Title: Rattus norvegicus Cracd (Capping protein inhibiting regulator of actin dynamics)

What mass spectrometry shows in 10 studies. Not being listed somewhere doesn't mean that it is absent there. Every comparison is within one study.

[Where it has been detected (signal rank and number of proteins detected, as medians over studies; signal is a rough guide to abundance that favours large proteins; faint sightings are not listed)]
  blood; no. 420 of 1400 (1 study)
  cortical neurons; no. 1300 of 4700 (1 study)
  hippocampus; no. 2300 of 8000 (3 studies, 1900 to 5400)
  testis; no. 2800 of 5600 (1 study)
  spinal cord; no. 3100 of 6700 (2 studies, 2900 to 3300)
  frontal cortex; no. 4300 of 6700 (1 study)

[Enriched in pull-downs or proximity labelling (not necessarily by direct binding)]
  wild-type 14-3-3 pull-down vs K49E mutant 14-3-3 pull-down, both with vehicle [GST-14-3-3 epsilon pull-downs from cortical neuron lysate of embryonic rats]: 12x (n=3)

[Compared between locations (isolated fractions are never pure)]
  testis vs kidney [Rattus norvegicus]: 11x higher (n=4)